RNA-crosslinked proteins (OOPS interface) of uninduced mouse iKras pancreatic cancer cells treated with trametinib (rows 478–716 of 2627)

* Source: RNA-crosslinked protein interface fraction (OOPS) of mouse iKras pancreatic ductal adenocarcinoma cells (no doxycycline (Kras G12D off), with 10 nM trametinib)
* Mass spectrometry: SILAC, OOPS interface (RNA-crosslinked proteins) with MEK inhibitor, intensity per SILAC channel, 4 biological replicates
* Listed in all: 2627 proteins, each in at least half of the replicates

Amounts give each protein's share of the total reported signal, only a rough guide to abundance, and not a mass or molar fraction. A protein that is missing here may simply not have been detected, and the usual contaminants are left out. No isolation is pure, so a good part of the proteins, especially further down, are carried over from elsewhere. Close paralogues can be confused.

| rank | gene | protein name | amount (%) | detected in |
| --- | --- | --- | --- | --- |
| 478 | Cnpy2 | Protein canopy homolog 2 | 0.025 | 4/4 |
| 479 | Hspg2 | Basement membrane-specific heparan sulfate proteoglycan core protein | 0.025 | 4/4 |
| 480 | Hspa4 | Heat shock 70 kDa protein 4 | 0.024 | 4/4 |
| 481 | Rps14 | Small ribosomal subunit protein uS11 | 0.024 | 4/4 |
| 482 | Eif3b | Eukaryotic translation initiation factor 3 subunit B | 0.024 | 4/4 |
| 483 | Rbm19 | Probable RNA-binding protein 19 | 0.024 | 4/4 |
| 484 | Mapre1 | Microtubule-associated protein RP/EB family member 1 | 0.024 | 4/4 |
| 485 | Ppa1 | Inorganic pyrophosphatase | 0.024 | 4/4 |
| 486 | Fdps | Farnesyl pyrophosphate synthase | 0.024 | 4/4 |
| 487 | Racgap1 | Rac GTPase-activating protein 1 | 0.024 | 4/4 |
| 488 | Nup153 | Nuclear pore complex protein Nup153 | 0.024 | 4/4 |
| 489 | Son | Protein SON | 0.024 | 4/4 |
| 490 | Apex1 | DNA repair nuclease/redox regulator APEX1 | 0.024 | 4/4 |
| 491 | Larp4b | La-related protein 4B | 0.024 | 4/4 |
| 492 | Rcc2 | Protein RCC2 | 0.024 | 4/4 |
| 493 | Ncoa5 | Nuclear receptor coactivator 5 | 0.024 | 4/4 |
| 494 | Ppfibp1 | Liprin-beta-1 | 0.023 | 4/4 |
| 495 | Rbbp4 | Histone-binding protein RBBP4 | 0.023 | 4/4 |
| 496 | Fscn1 | Fascin | 0.023 | 4/4 |
| 497 | Rplp0 | Large ribosomal subunit protein uL10 | 0.023 | 4/4 |
| 498 | Cct8 | T-complex protein 1 subunit theta | 0.023 | 4/4 |
| 499 | Pum3 | Pumilio homolog 3 | 0.023 | 4/4 |
| 500 | Rrp12 | RRP12-like protein | 0.023 | 4/4 |
| 501 | Nmt1 | Glycylpeptide N-tetradecanoyltransferase 1 | 0.023 | 4/4 |
| 502 | Fhl2 | Four and a half LIM domains protein 2 | 0.023 | 4/4 |
| 503 | Ptbp3 | Polypyrimidine tract-binding protein 3 | 0.023 | 4/4 |
| 504 | Otud4 | OTU domain-containing protein 4 | 0.023 | 4/4 |
| 505 | Gdi2 | Rab GDP dissociation inhibitor beta | 0.023 | 4/4 |
| 506 | Cstf2 | Cleavage stimulation factor subunit 2 | 0.023 | 4/4 |
| 507 | Fip1l1 | Pre-mRNA 3'-end-processing factor FIP1 | 0.023 | 4/4 |
| 508 | Metap1 | Methionine aminopeptidase 1 | 0.023 | 4/4 |
| 509 | Edc4 | Enhancer of mRNA-decapping protein 4 | 0.023 | 4/4 |
| 510 | Col18a1 | Collagen alpha-1(XVIII) chain | 0.023 | 4/4 |
| 511 | Rpl13 | Large ribosomal subunit protein eL13 | 0.022 | 4/4 |
| 512 | Ppp1r12a | Protein phosphatase 1 regulatory subunit 12A | 0.022 | 4/4 |
| 513 | Rbm27 | RNA-binding protein 27 | 0.022 | 4/4 |
| 514 | Nxf1 | Nuclear RNA export factor 1 | 0.022 | 4/4 |
| 515 | Slc12a7 | Solute carrier family 12 member 7 | 0.022 | 4/4 |
| 516 | Ppp1r10 | Serine/threonine-protein phosphatase 1 regulatory subunit 10 | 0.022 | 4/4 |
| 517 | Znf622 | Cytoplasmic 60S subunit biogenesis factor ZNF622 | 0.022 | 4/4 |
| 518 | Magi3 | Membrane-associated guanylate kinase, WW and PDZ domain-containing protein 3 | 0.022 | 4/4 |
| 519 | Ppp1r13l | RelA-associated inhibitor | 0.022 | 4/4 |
| 520 | Gnb2 | Guanine nucleotide-binding protein G(I)/G(S)/G(T) subunit beta-2 | 0.022 | 4/4 |
| 521 | Rpl11 | Large ribosomal subunit protein uL5 | 0.022 | 4/4 |
| 522 | Specc1 | Cytospin-B | 0.022 | 4/4 |
| 523 | Idh1 | Isocitrate dehydrogenase [NADP] cytoplasmic | 0.022 | 4/4 |
| 524 | Capzb | F-actin-capping protein subunit beta | 0.022 | 4/4 |
| 525 | Drg1 | Developmentally-regulated GTP-binding protein 1 | 0.022 | 4/4 |
| 526 | Dhx15 | ATP-dependent RNA helicase DHX15 | 0.022 | 4/4 |
| 527 | Gar1 | H/ACA ribonucleoprotein complex subunit 1 | 0.021 | 4/4 |
| 528 | Txnl1 | Thioredoxin-like protein 1 | 0.021 | 4/4 |
| 529 | Got2 | Aspartate aminotransferase, mitochondrial | 0.021 | 4/4 |
| 530 | Cherp | Calcium homeostasis endoplasmic reticulum protein | 0.021 | 4/4 |
| 531 | Ybx3 | Y-box-binding protein 3 | 0.021 | 4/4 |
| 532 | Rpl19 | Large ribosomal subunit protein eL19 | 0.021 | 4/4 |
| 533 | Rpl21 | Large ribosomal subunit protein eL21 | 0.021 | 3/4 |
| 534 | Aimp1 | Aminoacyl tRNA synthase complex-interacting multifunctional protein 1 | 0.021 | 4/4 |
| 535 | Gigyf2 | GRB10-interacting GYF protein 2 | 0.021 | 4/4 |
| 536 | Mphosph10 | U3 small nucleolar ribonucleoprotein protein MPP10 | 0.021 | 4/4 |
| 537 | Psmd4 | 26S proteasome non-ATPase regulatory subunit 4 | 0.021 | 4/4 |
| 538 | Tuba4a | Tubulin alpha-4A chain | 0.021 | 4/4 |
| 539 | Csrp1 | Cysteine and glycine-rich protein 1 | 0.021 | 4/4 |
| 540 | Snw1 | SNW domain-containing protein 1 | 0.021 | 4/4 |
| 541 | Syne2 | Nesprin-2 | 0.021 | 4/4 |
| 542 | Ddx56 | Probable ATP-dependent RNA helicase DDX56 | 0.021 | 4/4 |
| 543 | Cct5 | T-complex protein 1 subunit epsilon | 0.021 | 4/4 |
| 544 | Rbm10 | RNA-binding protein 10 | 0.02 | 4/4 |
| 545 | Qki | KH domain-containing RNA-binding protein QKI | 0.02 | 4/4 |
| 546 | Prep | Prolyl endopeptidase | 0.02 | 4/4 |
| 547 | Skt | Sickle tail protein | 0.02 | 4/4 |
| 548 | Dnpep | Aspartyl aminopeptidase | 0.02 | 4/4 |
| 549 | Pdap1 | 28 kDa heat- and acid-stable phosphoprotein | 0.02 | 4/4 |
| 550 | Pcna | Proliferating cell nuclear antigen | 0.02 | 4/4 |
| 551 | Rbm6 | RNA binding motif protein 6 | 0.02 | 4/4 |
| 552 | Dpysl2 | Dihydropyrimidinase-related protein 2 | 0.02 | 4/4 |
| 553 | Tfrc | Transferrin receptor protein 1 | 0.02 | 4/4 |
| 554 | Cars1 | Cysteine--tRNA ligase, cytoplasmic | 0.02 | 4/4 |
| 555 | Tpp1 | Tripeptidyl-peptidase 1 | 0.02 | 4/4 |
| 556 | H3c2 | Histone H3.2 | 0.02 | 4/4 |
| 557 | Usp5 | Ubiquitin carboxyl-terminal hydrolase 5 | 0.02 | 4/4 |
| 558 | Dbnl | Drebrin-like protein | 0.019 | 4/4 |
| 559 | Rrs1 | Ribosome biogenesis regulatory protein homolog | 0.019 | 4/4 |
| 560 | Baz1b | Tyrosine-protein kinase BAZ1B | 0.019 | 4/4 |
| 561 | Trip6 | Thyroid receptor-interacting protein 6 | 0.019 | 4/4 |
| 562 | Dsp | Desmoplakin | 0.019 | 4/4 |
| 563 | Rpn1 | Dolichyl-diphosphooligosaccharide--protein glycosyltransferase subunit 1 | 0.019 | 4/4 |
| 564 | Ddx39b | Spliceosome RNA helicase Ddx39b | 0.019 | 4/4 |
| 565 | Tars1 | Threonine--tRNA ligase 1, cytoplasmic | 0.019 | 4/4 |
| 566 | Ehd1 | EH domain-containing protein 1 | 0.019 | 4/4 |
| 567 | Srsf6 | Serine/arginine-rich splicing factor 6 | 0.019 | 4/4 |
| 568 | Glud1 | Glutamate dehydrogenase 1, mitochondrial | 0.019 | 4/4 |
| 569 | Npc2 | NPC intracellular cholesterol transporter 2 | 0.019 | 4/4 |
| 570 | Uaca | Uveal autoantigen with coiled-coil domains and ankyrin repeats | 0.019 | 4/4 |
| 571 | Prdx6 | Peroxiredoxin-6 | 0.019 | 4/4 |
| 572 | Prkdc | DNA-dependent protein kinase catalytic subunit | 0.019 | 4/4 |
| 573 | Fam98b | Protein FAM98B | 0.019 | 4/4 |
| 574 | Gspt1 | Eukaryotic peptide chain release factor GTP-binding subunit ERF3A | 0.019 | 4/4 |
| 575 | Vars1 | Valine--tRNA ligase | 0.019 | 4/4 |
| 576 | Eftud2 | 116 kDa U5 small nuclear ribonucleoprotein component | 0.019 | 4/4 |
| 577 | Mif | Macrophage migration inhibitory factor | 0.018 | 4/4 |
| 578 | Srsf5 | Serine/arginine-rich splicing factor 5 | 0.018 | 4/4 |
| 579 | Gstp1/Gstp2 | Glutathione S-transferase P 1 | 0.018 | 4/4 |
| 580 | Mtap | S-methyl-5'-thioadenosine phosphorylase | 0.018 | 4/4 |
| 581 | Cttn | Src substrate cortactin | 0.018 | 4/4 |
| 582 | Ftsj3 | pre-rRNA 2'-O-ribose RNA methyltransferase FTSJ3 | 0.018 | 4/4 |
| 583 | Crip2 | Cysteine-rich protein 2 | 0.018 | 4/4 |
| 584 | Anxa11 | Annexin A11 | 0.018 | 4/4 |
| 585 | Ano1 | Anoctamin-1 | 0.018 | 3/4 |
| 586 | R3hdm1 | R3hdm1 protein | 0.018 | 4/4 |
| 587 | Limd1 | LIM domain-containing protein 1 | 0.018 | 4/4 |
| 588 | Rpl31 | Large ribosomal subunit protein eL31 | 0.018 | 4/4 |
| 589 | Atox1 | Copper transport protein ATOX1 | 0.018 | 4/4 |
| 590 | Gars1 | Glycine--tRNA ligase | 0.018 | 4/4 |
| 591 | Snu13 | NHP2-like protein 1 | 0.018 | 4/4 |
| 592 | S100a4 | Protein S100-A4 | 0.018 | 4/4 |
| 593 | Mrpl19 | Large ribosomal subunit protein bL19m | 0.018 | 4/4 |
| 594 | Naca | Nascent polypeptide-associated complex subunit alpha | 0.018 | 4/4 |
| 595 | Ythdf3 | YTH domain-containing family protein 3 | 0.017 | 4/4 |
| 596 | Dhx30 | ATP-dependent RNA helicase DHX30 | 0.017 | 3/4 |
| 597 | Trim56 | E3 ubiquitin-protein ligase TRIM56 | 0.017 | 4/4 |
| 598 | Nol6 | Nucleolar protein 6 | 0.017 | 3/4 |
| 599 | Setd3 | Actin-histidine N-methyltransferase | 0.017 | 4/4 |
| 600 | Lrpap1 | Alpha-2-macroglobulin receptor-associated protein | 0.017 | 4/4 |
| 601 | Scaf11 | SR-related CTD-associated factor 11 | 0.017 | 4/4 |
| 602 | Eif1 | Eukaryotic translation initiation factor 1 | 0.017 | 4/4 |
| 603 | Tufm | Elongation factor Tu, mitochondrial | 0.017 | 4/4 |
| 604 | Ola1 | Obg-like ATPase 1 | 0.017 | 4/4 |
| 605 | Pkp2 | Plakophilin-2 | 0.017 | 4/4 |
| 606 | Bms1 | BMS1 homolog, ribosome assembly protein (Yeast) | 0.017 | 3/4 |
| 607 | Rpl10/Rpl10l | Large ribosomal subunit protein uL16 | 0.017 | 4/4 |
| 608 | Eif3l | Eukaryotic translation initiation factor 3 subunit L | 0.017 | 3/4 |
| 609 | Itga2 | Integrin alpha-2 | 0.017 | 4/4 |
| 610 | Nolc1 | Nucleolar and coiled-body phosphoprotein 1 | 0.017 | 4/4 |
| 611 | Cbx3 | Chromobox protein homolog 3 | 0.017 | 4/4 |
| 612 | Dnajc2 | DnaJ homolog subfamily C member 2 | 0.016 | 4/4 |
| 613 | Etf1 | Eukaryotic peptide chain release factor subunit 1 | 0.016 | 4/4 |
| 614 | Pdcd6ip | Programmed cell death 6-interacting protein | 0.016 | 4/4 |
| 615 | Prkra | Interferon-inducible double-stranded RNA-dependent protein kinase activator A | 0.016 | 4/4 |
| 616 | Atrx | Transcriptional regulator ATRX | 0.016 | 4/4 |
| 617 | Septin7 | Septin-7 | 0.016 | 4/4 |
| 618 | Igf2r | Cation-independent mannose-6-phosphate receptor | 0.016 | 4/4 |
| 619 | Rpl18 | Large ribosomal subunit protein eL18 | 0.016 | 4/4 |
| 620 | Vwa5a | von Willebrand factor A domain-containing protein 5A | 0.016 | 4/4 |
| 621 | Luc7l3 | Luc7-like protein 3 | 0.016 | 4/4 |
| 622 | Aars1 | Alanine--tRNA ligase, cytoplasmic | 0.016 | 4/4 |
| 623 | Mrpl28 | Large ribosomal subunit protein bL28m | 0.016 | 4/4 |
| 624 | Wdr1 | WD repeat-containing protein 1 | 0.016 | 4/4 |
| 625 | Ccar2 | Cell cycle and apoptosis regulator protein 2 | 0.016 | 4/4 |
| 626 | Uggt1 | UDP-glucose:glycoprotein glucosyltransferase 1 | 0.016 | 3/4 |
| 627 | Cnot1 | CCR4-NOT transcription complex subunit 1 | 0.016 | 4/4 |
| 628 | Grwd1 | Glutamate-rich WD repeat-containing protein 1 | 0.016 | 4/4 |
| 629 | Ankrd17 | Ankyrin repeat domain-containing protein 17 | 0.016 | 4/4 |
| 630 | Otub1 | Ubiquitin thioesterase OTUB1 | 0.016 | 4/4 |
| 631 | Rai14 | Ankycorbin | 0.016 | 4/4 |
| 632 | Gnb1 | Guanine nucleotide-binding protein G(I)/G(S)/G(T) subunit beta-1 | 0.016 | 4/4 |
| 633 | Dnah1 | Dynein axonemal heavy chain 1 | 0.016 | 4/4 |
| 634 | Rpl12 | Large ribosomal subunit protein uL11 | 0.016 | 4/4 |
| 635 | Cct3 | T-complex protein 1 subunit gamma | 0.016 | 4/4 |
| 636 | Gsto1 | Glutathione S-transferase omega-1 | 0.016 | 4/4 |
| 637 | Fam98a | Protein FAM98A | 0.016 | 3/4 |
| 638 | Dcaf13 | DDB1- and CUL4-associated factor 13 | 0.015 | 3/4 |
| 639 | Prpf31 | U4/U6 small nuclear ribonucleoprotein Prp31 | 0.015 | 4/4 |
| 640 | Myrf | Myelin regulatory factor | 0.015 | 4/4 |
| 641 | Dynll2 | Dynein light chain 2, cytoplasmic | 0.015 | 3/4 |
| 642 | Smarcc1 | SWI/SNF complex subunit SMARCC1 | 0.015 | 4/4 |
| 643 | Erp44 | Endoplasmic reticulum resident protein 44 | 0.015 | 4/4 |
| 644 | Unc5b | Netrin receptor UNC5B | 0.015 | 4/4 |
| 645 | Tubb2b | Tubulin beta-2B chain | 0.015 | 4/4 |
| 646 | Psap | Prosaposin | 0.015 | 4/4 |
| 647 | Dnttip2 | Deoxynucleotidyltransferase terminal-interacting protein 2 | 0.015 | 4/4 |
| 648 | Cyb5r3 | NADH-cytochrome b5 reductase 3 | 0.015 | 4/4 |
| 649 | Rbm22 | Pre-mRNA-splicing factor RBM22 | 0.015 | 4/4 |
| 650 | Wars1 | Tryptophan--tRNA ligase, cytoplasmic | 0.015 | 4/4 |
| 651 | Hsph1 | Heat shock protein 105 kDa | 0.015 | 4/4 |
| 652 | Hmgb2 | High mobility group protein B2 | 0.015 | 4/4 |
| 653 | Erh | Enhancer of rudimentary homolog | 0.015 | 4/4 |
| 654 | Gorab | RAB6-interacting golgin | 0.015 | 4/4 |
| 655 | Ube2l3 | Ubiquitin-conjugating enzyme E2 L3 | 0.015 | 4/4 |
| 656 | Safb2 | Scaffold attachment factor B2 | 0.015 | 4/4 |
| 657 | Pop1 | Processing of precursor 1, ribonuclease P/MRP family, (S. cerevisiae) | 0.015 | 3/4 |
| 658 | Dpysl3 | Dihydropyrimidinase-related protein 3 | 0.015 | 4/4 |
| 659 | Rbm15b | Putative RNA-binding protein 15B | 0.015 | 3/4 |
| 660 | Znf207 | BUB3-interacting and GLEBS motif-containing protein ZNF207 | 0.015 | 4/4 |
| 661 | Ddx42 | ATP-dependent RNA helicase DDX42 | 0.015 | 3/4 |
| 662 | Cdv3 | Protein CDV3 | 0.015 | 4/4 |
| 663 | Capg | Macrophage-capping protein | 0.015 | 4/4 |
| 664 | Myg1 | MYG1 exonuclease | 0.015 | 4/4 |
| 665 | Lars1 | Leucine--tRNA ligase, cytoplasmic | 0.015 | 4/4 |
| 666 | Rpl10a | Large ribosomal subunit protein uL1 | 0.014 | 4/4 |
| 667 | Rpl39 | Large ribosomal subunit protein eL39 | 0.014 | 4/4 |
| 668 | Ik | Protein Red | 0.014 | 4/4 |
| 669 | Sltm | SAFB-like transcription modulator | 0.014 | 4/4 |
| 670 | Trim33 | E3 ubiquitin-protein ligase TRIM33 | 0.014 | 4/4 |
| 671 | Cand1 | Cullin-associated NEDD8-dissociated protein 1 | 0.014 | 4/4 |
| 672 | Farsa | Phenylalanine--tRNA ligase alpha subunit | 0.014 | 4/4 |
| 673 | Ptcd3 | Small ribosomal subunit protein mS39 | 0.014 | 4/4 |
| 674 | Prdx5 | Peroxiredoxin-5, mitochondrial | 0.014 | 4/4 |
| 675 | Sf3b4 | Splicing factor 3B subunit 4 | 0.014 | 4/4 |
| 676 | Poldip3 | Polymerase delta-interacting protein 3 | 0.014 | 4/4 |
| 677 | Axl | Tyrosine-protein kinase receptor UFO | 0.014 | 4/4 |
| 678 | Srp68 | Signal recognition particle subunit SRP68 | 0.014 | 3/4 |
| 679 | Pcyox1l | Prenylcysteine oxidase 1-like | 0.014 | 4/4 |
| 680 | Dus3l | tRNA-dihydrouridine(47) synthase [NAD(P)(+)]-like | 0.014 | 3/4 |
| 681 | Ago2 | Protein argonaute-2 | 0.014 | 3/4 |
| 682 | Arglu1 | Arginine and glutamate-rich protein 1 | 0.014 | 4/4 |
| 683 | Ddx6 | Probable ATP-dependent RNA helicase DDX6 | 0.014 | 4/4 |
| 684 | Gmps | GMP synthase [glutamine-hydrolyzing] | 0.014 | 4/4 |
| 685 | Paf1 | RNA polymerase II-associated factor 1 homolog | 0.014 | 4/4 |
| 686 | Sart3 | Spliceosome associated factor 3, U4/U6 recycling protein | 0.014 | 4/4 |
| 687 | Zc3h4 | Zinc finger CCCH domain-containing protein 4 | 0.014 | 4/4 |
| 688 | Rangap1 | Ran GTPase-activating protein 1 | 0.014 | 4/4 |
| 689 | Ctsa | Lysosomal protective protein | 0.014 | 4/4 |
| 690 | Tut7 | Terminal uridylyltransferase 7 | 0.014 | 4/4 |
| 691 | Gcn1 | Stalled ribosome sensor GCN1 | 0.014 | 4/4 |
| 692 | Srp72 | Signal recognition particle subunit SRP72 | 0.014 | 4/4 |
| 693 | Srsf2 | Serine/arginine-rich splicing factor 2 | 0.014 | 4/4 |
| 694 | Plaur | Urokinase plasminogen activator surface receptor | 0.014 | 4/4 |
| 695 | Cad | Multifunctional protein CAD | 0.014 | 4/4 |
| 696 | St13 | Hsc70-interacting protein | 0.014 | 4/4 |
| 697 | Sod1 | Superoxide dismutase [Cu-Zn] | 0.014 | 3/4 |
| 698 | Rai1 | Retinoic acid-induced protein 1 | 0.014 | 4/4 |
| 699 | Cct4 | T-complex protein 1 subunit delta | 0.013 | 4/4 |
| 700 | Trip12 | E3 ubiquitin-protein ligase TRIP12 | 0.013 | 3/4 |
| 701 | Arpc1b | Actin-related protein 2/3 complex subunit 1B | 0.013 | 4/4 |
| 702 | Bend3 | BEN domain-containing protein 3 | 0.013 | 4/4 |
| 703 | Ptpra | Receptor-type tyrosine-protein phosphatase alpha | 0.013 | 3/4 |
| 704 | Kdsr | 3-ketodihydrosphingosine reductase | 0.013 | 3/4 |
| 705 | Dnaja1 | DnaJ homolog subfamily A member 1 | 0.013 | 4/4 |
| 706 | Erbin | Erbin | 0.013 | 4/4 |
| 707 | Filip1l | Filamin A-interacting protein 1-like | 0.013 | 4/4 |
| 708 | Rbms2 | RNA-binding motif, single-stranded-interacting protein 2 | 0.013 | 4/4 |
| 709 | Fat1 | FAT atypical cadherin 1 | 0.013 | 4/4 |
| 710 | Epb41l2 | Band 4.1-like protein 2 | 0.013 | 4/4 |
| 711 | Aqr | RNA helicase aquarius | 0.013 | 3/4 |
| 712 | Map1b | Microtubule-associated protein 1B | 0.013 | 4/4 |
| 713 | Vps35 | Vacuolar protein sorting-associated protein 35 | 0.013 | 4/4 |
| 714 | Pcm1 | Pericentriolar material 1 protein | 0.013 | 4/4 |
| 715 | Mtpn | Myotrophin | 0.013 | 4/4 |
| 716 | Ak3 | GTP:AMP phosphotransferase AK3, mitochondrial | 0.013 | 4/4 |